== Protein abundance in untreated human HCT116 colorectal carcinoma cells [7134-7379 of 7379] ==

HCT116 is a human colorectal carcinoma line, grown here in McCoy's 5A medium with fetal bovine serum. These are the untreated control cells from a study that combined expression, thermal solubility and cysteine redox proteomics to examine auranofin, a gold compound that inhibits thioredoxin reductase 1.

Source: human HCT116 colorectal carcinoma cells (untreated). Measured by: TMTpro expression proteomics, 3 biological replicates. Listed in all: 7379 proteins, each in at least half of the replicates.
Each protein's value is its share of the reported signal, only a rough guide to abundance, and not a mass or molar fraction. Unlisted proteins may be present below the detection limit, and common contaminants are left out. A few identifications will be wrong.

PXMP2: 0.2 ppm; NPRL3: 0.2 ppm; IFIT2: 0.2 ppm; MMS22L: 0.2 ppm; MAPKAPK5: 0.2 ppm; ACBD6: 0.2 ppm; ELL2: 0.2 ppm; ZC4H2: 0.2 ppm; ADGRG1: 0.2 ppm; CHAC2: 0.2 ppm; GPAM: 0.2 ppm; AMOTL1: 0.2 ppm; TADA2B: 0.2 ppm; GARRE1: 0.2 ppm; EPHA7: 0.2 ppm.
VPS39: 0.19 ppm; ABL1: 0.19 ppm; TMC4: 0.19 ppm; HAPSTR1: 0.19 ppm; BIRC2: 0.19 ppm; MAT1A: 0.19 ppm; DGCR6: 0.19 ppm; ZBTB1: 0.19 ppm; BRD3: 0.19 ppm; C19orf25: 0.19 ppm; SMYD4: 0.19 ppm; USP46: 0.18 ppm; TEDC1: 0.18 ppm; AP5Z1: 0.18 ppm; ZNF655: 0.18 ppm.
DYNC2I2: 0.18 ppm; CCSAP: 0.18 ppm; KDM5A: 0.18 ppm; SH3PXD2A: 0.18 ppm; FMNL1: 0.18 ppm; NIPA1: 0.18 ppm; POTEKP: 0.18 ppm; CACFD1: 0.18 ppm; CILP2: 0.18 ppm; RPP14: 0.18 ppm; WDR45: 0.18 ppm; CHD6: 0.18 ppm; MTRF1: 0.18 ppm; IRF1: 0.17 ppm; NIPA2: 0.17 ppm.
AIRIM: 0.17 ppm; JAK2: 0.17 ppm; FIG4: 0.17 ppm; PEX6: 0.17 ppm; AZI2: 0.17 ppm; REST: 0.17 ppm; RBAK: 0.17 ppm; DCP1B: 0.17 ppm; DNM3: 0.16 ppm; MNT: 0.16 ppm; MAN2C1: 0.16 ppm; RTTN: 0.16 ppm; TTC21B: 0.16 ppm; MEAF6: 0.16 ppm; ZNF384: 0.16 ppm.
MRNIP: 0.16 ppm; MAF1: 0.16 ppm; PTBP2: 0.16 ppm; GPN2: 0.16 ppm; MROH6: 0.16 ppm; SCAPER: 0.16 ppm; ZNF121: 0.16 ppm; FBXW5: 0.15 ppm; PLXNB1: 0.15 ppm; ZHX1: 0.15 ppm; TMEM98: 0.15 ppm; PPP1R16A: 0.15 ppm; NFIX: 0.15 ppm; MIGA1: 0.15 ppm; EPN3: 0.15 ppm.
ZNF414: 0.15 ppm; PEX3: 0.15 ppm; SNAPC2: 0.15 ppm; FAM241B: 0.15 ppm; WNK2: 0.15 ppm; RASAL1: 0.14 ppm; ARID4A: 0.14 ppm; FAAH: 0.14 ppm; CDON: 0.14 ppm; KIAA0586: 0.14 ppm; CENPE: 0.14 ppm; TNRC18: 0.14 ppm; ZDHHC17: 0.14 ppm; SYNPO: 0.14 ppm; TBRG1: 0.14 ppm.
ATF6: 0.14 ppm; TMEM134: 0.14 ppm; ATF7: 0.14 ppm; TOX2: 0.14 ppm; FLCN: 0.14 ppm; SFMBT1: 0.14 ppm; IP6K2: 0.14 ppm; BMAL1: 0.14 ppm; MAPK6: 0.14 ppm; PTPRU: 0.14 ppm; SETSIP: 0.14 ppm; MAGEB1: 0.14 ppm; CLASRP: 0.14 ppm; HECTD4: 0.14 ppm; PIAS1: 0.14 ppm.
PLCD1: 0.14 ppm; TUBB1: 0.13 ppm; NDUFAF7: 0.13 ppm; PPP2CB: 0.13 ppm; DCAF4: 0.13 ppm; BAP1: 0.13 ppm; RAD9A: 0.13 ppm; SIRT7: 0.13 ppm; SCRN3: 0.13 ppm; RGL3: 0.13 ppm; KIF16B: 0.13 ppm; ASH1L: 0.12 ppm; APBA3: 0.12 ppm; JUN: 0.12 ppm; RAD54L2: 0.12 ppm.
VCF1: 0.12 ppm; LRFN3: 0.12 ppm; GPC4: 0.12 ppm; FBXL15: 0.12 ppm; SNX19: 0.12 ppm; RRN3: 0.12 ppm; TIMM17B: 0.12 ppm; MREG: 0.12 ppm; FEM1A: 0.12 ppm; MLX: 0.11 ppm; TUBGCP5: 0.11 ppm; PDK2: 0.11 ppm; SREBF2: 0.11 ppm; DMWD: 0.11 ppm; SPIRE1: 0.11 ppm.
VAMP1: 0.11 ppm; INPP4B: 0.11 ppm; PI4KAP2: 0.11 ppm; MBTD1: 0.11 ppm; GPATCH2: 0.11 ppm; E4F1: 0.11 ppm; ANKS6: 0.11 ppm; CARD10: 0.1 ppm; STYX: 0.1 ppm; POMGNT2: 0.1 ppm; RTL8A: 0.1 ppm; CORO2A: 0.1 ppm; TRIM36: 0.1 ppm; ERBB4: 0.1 ppm; PTPRS: 0.099 ppm.
UQCRFS1P1: 0.099 ppm; NFIA: 0.098 ppm; RPS6KC1: 0.096 ppm; BEND3: 0.096 ppm; HEATR5A: 0.095 ppm; B3GLCT: 0.094 ppm; LRP5: 0.094 ppm; IFT57: 0.094 ppm; CEBPG: 0.093 ppm; ZFYVE26: 0.093 ppm; SNAPC1: 0.092 ppm; TRPC4AP: 0.091 ppm; KCNN4: 0.089 ppm; ZNF324: 0.089 ppm; USP12: 0.089 ppm.
TRIB1: 0.089 ppm; KANK3: 0.088 ppm; TANGO6: 0.087 ppm; ATAD3C: 0.087 ppm; ZNF618: 0.085 ppm; PHF1: 0.084 ppm; RERE: 0.084 ppm; GRHL1: 0.083 ppm; ZNF746: 0.082 ppm; RGS12: 0.08 ppm; MDM2: 0.08 ppm; PXDN: 0.08 ppm; MCM8: 0.078 ppm; AMMECR1L: 0.077 ppm; CAPN5: 0.077 ppm.
TRAF3IP2: 0.077 ppm; CD63: 0.076 ppm; TUBB8: 0.074 ppm; ATP6V1G2: 0.074 ppm; KDM1B: 0.074 ppm; MIS18BP1: 0.073 ppm; SHC4: 0.071 ppm; ABTB2: 0.071 ppm; LIN54: 0.069 ppm; JARID2: 0.068 ppm; KCTD17: 0.067 ppm; TRIM37: 0.066 ppm; SESTD1: 0.066 ppm; ARHGAP44: 0.065 ppm; MT-ND4: 0.064 ppm.
PRSS23: 0.064 ppm; DVL3: 0.061 ppm; STK25: 0.061 ppm; LRRC45: 0.06 ppm; SMARCA2: 0.06 ppm; DNMT3A: 0.06 ppm; CEP112: 0.06 ppm; TRMT44: 0.059 ppm; TTC12: 0.058 ppm; ITPKA: 0.058 ppm; PAN2: 0.056 ppm; TCP11L1: 0.055 ppm; ZNF791: 0.055 ppm; ARHGEF4: 0.054 ppm; TINF2: 0.053 ppm.
FHIP2B: 0.052 ppm; RUSC2: 0.052 ppm; PLD1: 0.052 ppm; IGFBP6: 0.052 ppm; TMCO6: 0.05 ppm; ZNF44: 0.05 ppm; ABCD4: 0.049 ppm; APBB1: 0.047 ppm; RBPMS2: 0.046 ppm; RPGRIP1L: 0.043 ppm; KXD1: 0.04 ppm; DTWD2: 0.036 ppm; MCF2L: 0.036 ppm; FIGNL1: 0.034 ppm; ZNF385B: 0.033 ppm.
THEMIS2: 0.033 ppm; ZNF292: 0.033 ppm; ZMAT3: 0.032 ppm; POLI: 0.032 ppm; MYO10: 0.031 ppm; TTLL5: 0.027 ppm; SETD5: 0.027 ppm; H1-5: 0.027 ppm; TRAIP: 0.026 ppm; CENPO: 0.026 ppm; C1orf21: 0.025 ppm; MASTL: 0.025 ppm; PLEKHA3: 0.024 ppm; BRPF3: 0.023 ppm; CCDC117: 0.023 ppm.
RLF: 0.023 ppm; DNAJB9: 0.021 ppm; GON4L: 0.02 ppm; PIGG: 0.018 ppm; PLEKHG1: 0.016 ppm; ATP2A1: 0.011 ppm.